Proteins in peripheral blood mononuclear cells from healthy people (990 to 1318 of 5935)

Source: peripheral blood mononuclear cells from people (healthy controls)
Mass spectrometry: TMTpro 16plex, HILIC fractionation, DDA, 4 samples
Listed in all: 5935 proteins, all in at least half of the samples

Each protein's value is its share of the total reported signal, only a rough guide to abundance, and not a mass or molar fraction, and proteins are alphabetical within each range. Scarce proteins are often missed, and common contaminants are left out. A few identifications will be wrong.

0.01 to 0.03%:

| Gene | Accession | Name |
| --- | --- | --- |
| AAK1 | Q2M2I8 | AP2-associated protein kinase 1 |
| ABCE1 | P61221 | ATP-binding cassette sub-family E member 1 |
| ABHD14B | Q96IU4 | Putative protein-lysine deacylase ABHD14B |
| ABI1 | Q8IZP0 | Abl interactor 1 |
| ACAP1 | Q15027 | Arf-GAP with coiled-coil, ANK repeat and PH domain-containing protein 1 |
| ACTR1A | P61163 | Alpha-centractin |
| ADK | P55263 | Adenosine kinase |
| AGFG1 | P52594 | Arf-GAP domain and FG repeat-containing protein 1 |
| AGK | Q53H12 | Acylglycerol kinase, mitochondrial |
| AHCTF1 | Q8WYP5 | Protein ELYS |
| AHSA1 | O95433 | Activator of 90 kDa heat shock protein ATPase homolog 1 |
| ALDH6A1 | Q02252 | Methylmalonate-semialdehyde/malonate-semialdehyde dehydrogenase [acylating], mitochondrial |
| ALDOC | P09972 | Fructose-bisphosphate aldolase C |
| ALOX5 | P09917 | Polyunsaturated fatty acid 5-lipoxygenase |
| AMPD2 | Q01433 | AMP deaminase 2 |
| AP1M1 | Q9BXS5 | AP-1 complex subunit mu-1 |
| APPL1 | Q9UKG1 | DCC-interacting protein 13-alpha |
| AQR | O60306 | RNA helicase aquarius |
| ARF6 | P62330 | ADP-ribosylation factor 6 |
| ARHGAP17 | Q68EM7 | Rho GTPase-activating protein 17 |
| ARHGAP18 | Q8N392 | Rho GTPase-activating protein 18 |
| ARHGAP27 | Q6ZUM4 | Rho GTPase-activating protein 27 |
| ASAP1 | Q9ULH1 | Arf-GAP with SH3 domain, ANK repeat and PH domain-containing protein 1 |
| ATG3 | Q9NT62 | Ubiquitin-like-conjugating enzyme ATG3 |
| ATL3 | Q6DD88 | Atlastin-3 |
| ATP13A1 | Q9HD20 | Endoplasmic reticulum transmembrane helix translocase |
| ATP1B3 | P54709 | Sodium/potassium-transporting ATPase subunit beta-3 |
| ATP5PB | P24539 | ATP synthase peripheral stalk subunit b, mitochondrial |
| ATP5PD | O75947 | ATP synthase peripheral stalk subunit d, mitochondrial |
| ATP6V0D1 | P61421 | V-type proton ATPase subunit d 1 |
| ATP6V1B2 | P21281 | V-type proton ATPase subunit B, brain isoform |
| ATP6V1C1 | P21283 | V-type proton ATPase subunit C 1 |
| ATXN2L | Q8WWM7 | Ataxin-2-like protein |
| BICD2 | Q8TD16 | Protein bicaudal D homolog 2 |
| BIN1 | O00499 | Myc box-dependent-interacting protein 1 |
| BLMH | Q13867 | Bleomycin hydrolase |
| BOD1L1 | Q8NFC6 | Biorientation of chromosomes in cell division protein 1-like 1 |
| BRD4 | O60885 | Bromodomain-containing protein 4 |
| BTF3 | P20290 | Transcription factor BTF3 |
| BTK | Q06187 | Tyrosine-protein kinase BTK |
| CA2 | P00918 | Carbonic anhydrase 2 |
| CAMK2D | Q13557 | Calcium/calmodulin-dependent protein kinase type II subunit delta |
| CAPZA2 | P47755 | F-actin-capping protein subunit alpha-2 |
| CASP1 | P29466 | Caspase-1 |
| CBFB | Q13951 | Core-binding factor subunit beta |
| CBR1 | P16152 | Carbonyl reductase [NADPH] 1 |
| CCDC6 | Q16204 | Coiled-coil domain-containing protein 6 |
| CCDC88A | Q3V6T2 | Girdin |
| CCDC93 | Q567U6 | Coiled-coil domain-containing protein 93 |
| CD3E | P07766 | T-cell surface glycoprotein CD3 epsilon chain |
| CD47 | Q08722 | Leukocyte surface antigen CD47 |
| CD9 | P21926 | CD9 antigen |
| CDC40 | O60508 | Pre-mRNA-processing factor 17 |
| CDV3 | Q9UKY7 | Protein CDV3 homolog |
| CHERP | Q8IWX8 | Calcium homeostasis endoplasmic reticulum protein |
| CLASP2 | O75122 | CLIP-associating protein 2 |
| CLIP1 | P30622 | CAP-Gly domain-containing linker protein 1 |
| CLTB | P09497 | Clathrin light chain B |
| CMAS | Q8NFW8 | N-acylneuraminate cytidylyltransferase |
| CNN2 | Q99439 | Calponin-2 |
| COPG2 | Q9UBF2 | Coatomer subunit gamma-2 |
| COPS2 | P61201 | COP9 signalosome complex subunit 2 |
| COPZ1 | P61923 | Coatomer subunit zeta-1 |
| CORO7 | P57737 | Coronin-7 |
| COX4I1 | P13073 | Cytochrome c oxidase subunit 4 isoform 1, mitochondrial |
| COX5B | P10606 | Cytochrome c oxidase subunit 5B, mitochondrial |
| CPNE2 | Q96FN4 | Copine-2 |
| CPNE3 | O75131 | Copine-3 |
| CPSF1 | Q10570 | Cleavage and polyadenylation specificity factor subunit 1 |
| CRKL | P46109 | Crk-like protein |
| CRYZ | Q08257 | Quinone oxidoreductase |
| CSRP1 | P21291 | Cysteine and glycine-rich protein 1 |
| CUL1 | Q13616 | Cullin-1 |
| CYBA | P13498 | Cytochrome b-245 light chain |
| CYFIP2 | Q96F07 | Cytoplasmic FMR1-interacting protein 2 |
| DCK | P27707 | Deoxycytidine kinase |
| DDI2 | Q5TDH0 | Protein DDI1 homolog 2 |
| DDX18 | Q9NVP1 | ATP-dependent RNA helicase DDX18 |
| DDX19A | Q9NUU7 | ATP-dependent RNA helicase DDX19A |
| DDX24 | Q9GZR7 | ATP-dependent RNA helicase DDX24 |
| DDX60 | Q8IY21 | Probable ATP-dependent RNA helicase DDX60 |
| DERA | Q9Y315 | Deoxyribose-phosphate aldolase |
| DIDO1 | Q9BTC0 | Death-inducer obliterator 1 |
| DNAJC7 | Q99615 | DnaJ homolog subfamily C member 7 |
| DOK2 | O60496 | Docking protein 2 |
| DPP4 | P27487 | Dipeptidyl peptidase 4 |
| DPP7 | Q9UHL4 | Dipeptidyl peptidase 2 |
| EHBP1L1 | Q8N3D4 | EH domain-binding protein 1-like protein 1 |
| EIF2A | Q9BY44 | Eukaryotic translation initiation factor 2A |
| EIF2S3/EIF2S3B | P41091 | Eukaryotic translation initiation factor 2 subunit 3 |
| EIF3E | P60228 | Eukaryotic translation initiation factor 3 subunit E |
| EIF3I | Q13347 | Eukaryotic translation initiation factor 3 subunit I |
| EIF5 | P55010 | Eukaryotic translation initiation factor 5 |
| ELMO1 | Q92556 | Engulfment and cell motility protein 1 |
| ELOB | Q15370 | Elongin-B |
| ENSA | O43768 | Alpha-endosulfine |
| ESD | P10768 | S-formylglutathione hydrolase |
| ESYT2 | A0FGR8 | Extended synaptotagmin-2 |
| F5 | P12259 | Coagulation factor V |
| FBP1 | P09467 | Fructose-1,6-bisphosphatase 1 |
| FCER1G | P30273 | High affinity immunoglobulin epsilon receptor subunit gamma |
| FGR | P09769 | Tyrosine-protein kinase Fgr |
| FRYL | O94915 | Protein furry homolog-like |
| GABARAP | O95166 | Gamma-aminobutyric acid receptor-associated protein |
| GAK | O14976 | Cyclin-G-associated kinase |
| GAPVD1 | Q14C86 | GTPase-activating protein and VPS9 domain-containing protein 1 |
| GART | P22102 | Trifunctional purine biosynthetic protein adenosine-3 |
| GATD3 | P0DPI2 | Glutamine amidotransferase-like class 1 domain-containing protein 3, mitochondrial |
| GBP1 | P32455 | Guanylate-binding protein 1 |
| GDI1 | P31150 | Rab GDP dissociation inhibitor alpha |
| GET3 | O43681 | ATPase GET3 |
| GLG1 | Q92896 | Golgi apparatus protein 1 |
| GLIPR2 | Q9H4G4 | Golgi-associated plant pathogenesis-related protein 1 |
| GLRX3 | O76003 | Glutaredoxin-3 |
| GLS | O94925 | Glutaminase kidney isoform, mitochondrial |
| GNAI3 | P08754 | Guanine nucleotide-binding protein G(i) subunit alpha-3 |
| GRAP2 | O75791 | GRB2-related adapter protein 2 |
| GRIPAP1 | Q4V328 | GRIP1-associated protein 1 |
| GRK2 | P25098 | Beta-adrenergic receptor kinase 1 |
| GYG1 | P46976 | Glycogenin-1 |
| H0YC42 | H0YC42 | Tumor protein D52 |
| HADH | Q16836 | Hydroxyacyl-coenzyme A dehydrogenase, mitochondrial |
| HDAC1 | Q13547 | Histone deacetylase 1 |
| HDGFL2 | Q7Z4V5 | Hepatoma-derived growth factor-related protein 2 |
| HEBP2 | Q9Y5Z4 | Heme-binding protein 2 |
| HGS | O14964 | Hepatocyte growth factor-regulated tyrosine kinase substrate |
| HIBCH | Q6NVY1 | 3-hydroxyisobutyryl-CoA hydrolase, mitochondrial |
| HINT1 | P49773 | Adenosine 5'-monophosphoramidase HINT1 |
| HLA-B | P01889 | HLA class I histocompatibility antigen, B alpha chain |
| HOOK3 | Q86VS8 | Protein Hook homolog 3 |
| HSDL2 | Q6YN16 | Hydroxysteroid dehydrogenase-like protein 2 |
| HTT | P42858 | Huntingtin |
| IDH3A | P50213 | Isocitrate dehydrogenase [NAD] subunit alpha, mitochondrial |
| IGLC3/IGLC2/IGLC6/… | P0DOY3 | Immunoglobulin lambda constant 3 |
| IKBKB | O14920 | Inhibitor of nuclear factor kappa-B kinase subunit beta |
| ILK | Q13418 | Scaffold protein ILK |
| IMPA1 | P29218 | Inositol monophosphatase 1 |
| IMPDH1 | P20839 | Inosine-5'-monophosphate dehydrogenase 1 |
| IPO5 | O00410 | Importin-5 |
| IRAK4 | Q9NWZ3 | Interleukin-1 receptor-associated kinase 4 |
| IST1 | P53990 | IST1 homolog |
| ITSN2 | Q9NZM3 | Intersectin-2 |
| IVD | P26440 | Isovaleryl-CoA dehydrogenase, mitochondrial |
| KYNU | Q16719 | Kynureninase |
| LARP1 | Q6PKG0 | La-related protein 1 |
| LMAN1 | P49257 | Protein ERGIC-53 |
| LMAN2 | Q12907 | Vesicular integral-membrane protein VIP36 |
| LONP1 | P36776 | Lon protease homolog, mitochondrial |
| LUC7L3 | O95232 | Luc7-like protein 3 |
| LYAR | Q9NX58 | Cell growth-regulating nucleolar protein |
| MAGOH | P61326 | Protein mago nashi homolog |
| MAN2B1 | O00754 | Lysosomal alpha-mannosidase |
| MANF | P55145 | Mesencephalic astrocyte-derived neurotrophic factor |
| MAP1S | Q66K74 | Microtubule-associated protein 1S |
| MAPK1 | P28482 | Mitogen-activated protein kinase 1 |
| MARK2 | Q7KZI7 | Serine/threonine-protein kinase MARK2 |
| MCCC2 | Q9HCC0 | Methylcrotonoyl-CoA carboxylase beta chain, mitochondrial |
| MESD | Q14696 | LRP chaperone MESD |
| MIA3 | Q5JRA6 | Transport and Golgi organization protein 1 homolog |
| MMP9 | P14780 | Matrix metalloproteinase-9 |
| MOGS | Q13724 | Mannosyl-oligosaccharide glucosidase |
| MRE11 | P49959 | Double-strand break repair protein MRE11 |
| MSH2 | P43246 | DNA mismatch repair protein Msh2 |
| MSH6 | P52701 | DNA mismatch repair protein Msh6 |
| MX1 | P20591 | Interferon-induced GTP-binding protein Mx1 |
| MYL12A/MYL12B | P19105 | Myosin regulatory light chain 12A |
| MYO5A | Q9Y4I1 | Unconventional myosin-Va |
| NAE1 | Q13564 | NEDD8-activating enzyme E1 regulatory subunit |
| NAGK | Q9UJ70 | N-acetyl-D-glucosamine kinase |
| NAIP | Q13075 | Baculoviral IAP repeat-containing protein 1 |
| NAP1L1 | P55209 | Nucleosome assembly protein 1-like 1 |
| NAPRT | Q6XQN6 | Nicotinate phosphoribosyltransferase |
| NBAS | A2RRP1 | NBAS subunit of NRZ tethering complex |
| NCBP1 | Q09161 | Nuclear cap-binding protein subunit 1 |
| NDUFS2 | O75306 | NADH dehydrogenase [ubiquinone] iron-sulfur protein 2, mitochondrial |
| NDUFV3 | P56181 | NADH dehydrogenase [ubiquinone] flavoprotein 3, mitochondrial |
| NECAP2 | Q9NVZ3 | Adaptin ear-binding coat-associated protein 2 |
| NFATC2 | Q13469 | Nuclear factor of activated T-cells, cytoplasmic 2 |
| NFKB2 | Q00653 | Nuclear factor NF-kappa-B p100 subunit |
| NHLRC2 | Q8NBF2 | NHL repeat-containing protein 2 |
| NID1 | P14543 | Nidogen-1 |
| NIPBL | Q6KC79 | Nipped-B-like protein |
| NMI | Q13287 | N-myc-interactor |
| NOP2 | P46087 | 28S rRNA (cytosine(4447)-C(5))-methyltransferase |
| NUCB2 | P80303 | Nucleobindin-2 |
| NUP107 | P57740 | Nuclear pore complex protein Nup107 |
| NUP133 | Q8WUM0 | Nuclear pore complex protein Nup133 |
| NUP155 | O75694 | Nuclear pore complex protein Nup155 |
| NUP54 | Q7Z3B4 | Nucleoporin p54 |
| OAS3 | Q9Y6K5 | 2'-5'-oligoadenylate synthase 3 |
| OGA | O60502 | Protein O-GlcNAcase |
| OGFR | Q9NZT2 | Opioid growth factor receptor |
| OGT | O15294 | UDP-N-acetylglucosamine--peptide N-acetylglucosaminyltransferase 110 kDa subunit |
| OLA1 | Q9NTK5 | Obg-like ATPase 1 |
| OSTF1 | Q92882 | Osteoclast-stimulating factor 1 |
| OXCT1 | P55809 | Succinyl-CoA:3-ketoacid coenzyme A transferase 1, mitochondrial |
| OXSR1 | O95747 | Serine/threonine-protein kinase OSR1 |
| PABPC4 | Q13310 | Polyadenylate-binding protein 4 |
| PAICS | P22234 | Bifunctional phosphoribosylaminoimidazole carboxylase/phosphoribosylaminoimidazole succinocarboxamide synthetase |
| PAXX | Q9BUH6 | Protein PAXX |
| PCK2 | Q16822 | Phosphoenolpyruvate carboxykinase [GTP], mitochondrial |
| PCNA | P12004 | Proliferating cell nuclear antigen |
| PDCD11 | Q14690 | Protein RRP5 homolog |
| PDHB | P11177 | Pyruvate dehydrogenase E1 component subunit beta, mitochondrial |
| PIK3R1 | P27986 | Phosphatidylinositol 3-kinase regulatory subunit alpha |
| PIP4K2A | P48426 | Phosphatidylinositol 5-phosphate 4-kinase type-2 alpha |
| PITPNB | P48739 | Phosphatidylinositol transfer protein beta isoform |
| PKN1 | Q16512 | Serine/threonine-protein kinase N1 |
| PLEKHO2 | Q8TD55 | Pleckstrin homology domain-containing family O member 2 |
| POLDIP3 | Q9BY77 | Polymerase delta-interacting protein 3 |
| POR | P16435 | NADPH--cytochrome P450 reductase |
| PPIB | P23284 | Peptidyl-prolyl cis-trans isomerase B |
| PPM1A | P35813 | Protein phosphatase 1A |
| PPM1F | P49593 | Protein phosphatase 1F |
| PPP1R7 | Q15435 | Protein phosphatase 1 regulatory subunit 7 |
| PPP1R9B | Q96SB3 | Neurabin-2 |
| PRDX3 | P30048 | Thioredoxin-dependent peroxide reductase, mitochondrial |
| PREX1 | Q8TCU6 | Phosphatidylinositol 3,4,5-trisphosphate-dependent Rac exchanger 1 protein |
| PRKAR2A | P13861 | cAMP-dependent protein kinase type II-alpha regulatory subunit |
| PRP4K | Q13523 | Serine/threonine-protein kinase PRP4 homolog |
| PRPF3 | O43395 | U4/U6 small nuclear ribonucleoprotein Prp3 |
| PRPF4 | O43172 | U4/U6 small nuclear ribonucleoprotein Prp4 |
| PSMB10 | P40306 | Proteasome subunit beta type-10 |
| PSMB8 | P28062 | Proteasome subunit beta type-8 |
| PSMC4 | P43686 | 26S proteasome regulatory subunit 6B |
| PSMD13 | Q9UNM6 | 26S proteasome non-ATPase regulatory subunit 13 |
| PTPA | Q15257 | Serine/threonine-protein phosphatase 2A activator |
| PTPN11 | Q06124 | Tyrosine-protein phosphatase non-receptor type 11 |
| PTPN12 | Q05209 | Tyrosine-protein phosphatase non-receptor type 12 |
| PYCARD | Q9ULZ3 | Apoptosis-associated speck-like protein containing a CARD |
| QARS1 | P47897 | Glutamine--tRNA ligase |
| RAB35 | Q15286 | Ras-related protein Rab-35 |
| RAB3GAP1 | Q15042 | Rab3 GTPase-activating protein catalytic subunit |
| RAB3GAP2 | Q9H2M9 | Rab3 GTPase-activating protein non-catalytic subunit |
| RAB6A | P20340 | Ras-related protein Rab-6A |
| RAD21 | O60216 | Double-strand-break repair protein rad21 homolog |
| RAE1 | P78406 | mRNA export factor RAE1 |
| RALA | P11233 | Ras-related protein Ral-A |
| RAVER1 | Q8IY67 | Ribonucleoprotein PTB-binding 1 |
| RBM39 | Q14498 | RNA-binding protein 39 |
| RDH11 | Q8TC12 | Retinol dehydrogenase 11 |
| RDX | P35241 | Radixin |
| RHOA | P61586 | Transforming protein RhoA |
| RIGI | O95786 | Antiviral innate immune response receptor RIG-I |
| RIPOR2 | Q9Y4F9 | Rho family-interacting cell polarization regulator 2 |
| RNF20 | Q5VTR2 | E3 ubiquitin-protein ligase BRE1A |
| RNF40 | O75150 | E3 ubiquitin-protein ligase BRE1B |
| RO60 | P10155 | RNA-binding protein RO60 |
| RPL13A | P40429 | Large ribosomal subunit protein uL13 |
| RPL27 | P61353 | Large ribosomal subunit protein eL27 |
| RPL28 | P46779 | Large ribosomal subunit protein eL28 |
| RPL34 | P49207 | Large ribosomal subunit protein eL34 |
| RPL8 | P62917 | Large ribosomal subunit protein uL2 |
| RPS14 | P62263 | Small ribosomal subunit protein uS11 |
| RPS17 | P08708 | Small ribosomal subunit protein eS17 |
| RPS26/RPS26P11 | P62854 | Small ribosomal subunit protein eS26 |
| RPS7 | P62081 | Small ribosomal subunit protein eS7 |
| RTN4 | Q9NQC3 | Reticulon-4 |
| RTRAF | Q9Y224 | RNA transcription, translation and transport factor protein |
| S100A12 | P80511 | Protein S100-A12 |
| SAFB2 | Q14151 | Scaffold attachment factor B2 |
| SAMD9 | Q5K651 | Sterile alpha motif domain-containing protein 9 |
| SAMM50 | Q9Y512 | Sorting and assembly machinery component 50 homolog |
| SAR1A | Q9NR31 | Small COPII coat GTPase SAR1A |
| SARS1 | P49591 | Serine--tRNA ligase, cytoplasmic |
| SCAF11 | Q99590 | Protein SCAF11 |
| SCP2 | P22307 | Sterol carrier protein 2 |
| SEC16A | O15027 | Protein transport protein Sec16A |
| SEC23IP | Q9Y6Y8 | SEC23-interacting protein |
| SELENOH | Q8IZQ5 | Selenoprotein H |
| SEPTIN1 | Q8WYJ6 | Septin-1 |
| SERPINA3 | P01011 | Alpha-1-antichymotrypsin |
| SERPINB8 | P50452 | Serpin B8 |
| SF1 | Q15637 | Splicing factor 1 |
| SF3A3 | Q12874 | Splicing factor 3A subunit 3 |
| SFXN1 | Q9H9B4 | Sideroflexin-1 |
| SHMT2 | P34897 | Serine hydroxymethyltransferase, mitochondrial |
| SIN3A | Q96ST3 | Paired amphipathic helix protein Sin3a |
| SIPA1 | Q96FS4 | Signal-induced proliferation-associated protein 1 |
| SIRPA/SIRPB1 | P78324 | Tyrosine-protein phosphatase non-receptor type substrate 1 |
| SKIC3 | Q6PGP7 | Superkiller complex protein 3 |
| SLC3A2 | P08195 | Amino acid transporter heavy chain SLC3A2 |
| SMARCA2 | P51531 | SWI/SNF-related matrix-associated actin-dependent regulator of chromatin subfamily A member 2 |
| SMNDC1 | O75940 | Survival of motor neuron-related-splicing factor 30 |
| SNCA | P37840 | Alpha-synuclein |
| SNX27 | Q96L92 | Sorting nexin-27 |
| SPAG9 | O60271 | C-Jun-amino-terminal kinase-interacting protein 4 |
| SPARC | P09486 | SPARC |
| SPECC1 | Q5M775 | Cytospin-B |
| SRSF10 | O75494 | Serine/arginine-rich splicing factor 10 |
| STIM1 | Q13586 | Stromal interaction molecule 1 |
| STING1 | Q86WV6 | Stimulator of interferon genes protein |
| STT3B | Q8TCJ2 | Dolichyl-diphosphooligosaccharide--protein glycosyltransferase subunit STT3B |
| STX11 | O75558 | Syntaxin-11 |
| SUMO3/SUMO2 | P55854 | Small ubiquitin-related modifier 3 |
| SYNE3 | Q6ZMZ3 | Nesprin-3 |
| SYTL4 | Q96C24 | Synaptotagmin-like protein 4 |
| TARDBP | Q13148 | TAR DNA-binding protein 43 |
| TBL1XR1 | Q9BZK7 | F-box-like/WD repeat-containing protein TBL1XR1 |
| TCEA1 | P23193 | Transcription elongation factor A protein 1 |
| TFAM | Q00059 | Transcription factor A, mitochondrial |
| THYN1 | Q9P016 | Thymocyte nuclear protein 1 |
| TM9SF2 | Q99805 | Transmembrane 9 superfamily member 2 |
| TMED9 | Q9BVK6 | Transmembrane emp24 domain-containing protein 9 |
| TOMM70 | O94826 | Mitochondrial import receptor subunit TOM70 |
| TRNT1 | Q96Q11 | CCA tRNA nucleotidyltransferase 1, mitochondrial |
| TTC1 | Q99614 | Tetratricopeptide repeat protein 1 |
| TUBA4A | P68366 | Tubulin alpha-4A chain |
| TUBA8 | Q9NY65 | Tubulin alpha-8 chain |
| TUBB1 | Q9H4B7 | Tubulin beta-1 chain |
| TXNDC5 | Q8NBS9 | Thioredoxin domain-containing protein 5 |
| TXNL1 | O43396 | Thioredoxin-like protein 1 |
| U2SURP | O15042 | U2 snRNP-associated SURP motif-containing protein |
| UBASH3B | Q8TF42 | Ubiquitin-associated and SH3 domain-containing protein B |
| UBE2I | P63279 | SUMO-conjugating enzyme UBC9 |
| UBE2M | P61081 | NEDD8-conjugating enzyme Ubc12 |
| UBE2O | Q9C0C9 | (E3-independent) E2 ubiquitin-conjugating enzyme |
| UNC45A | Q9H3U1 | Protein unc-45 homolog A |
| WAPL | Q7Z5K2 | Wings apart-like protein homolog |
| WBP11 | Q9Y2W2 | WW domain-binding protein 11 |
| WDFY4 | Q6ZS81 | WD repeat- and FYVE domain-containing protein 4 |
| WNK1 | Q9H4A3 | Serine/threonine-protein kinase WNK1 |
| YWHAQ | P27348 | 14-3-3 protein theta |
| ZC3H15 | Q8WU90 | Zinc finger CCCH domain-containing protein 15 |
| ZC3H18 | Q86VM9 | Zinc finger CCCH domain-containing protein 18 |
| ZC3H4 | Q9UPT8 | Zinc finger CCCH domain-containing protein 4 |
| ZMPSTE24 | O75844 | CAAX prenyl protease 1 homolog |
| ZNF638 | Q14966 | Zinc finger protein 638 |
| ZRANB2 | O95218 | Zinc finger Ran-binding domain-containing protein 2 |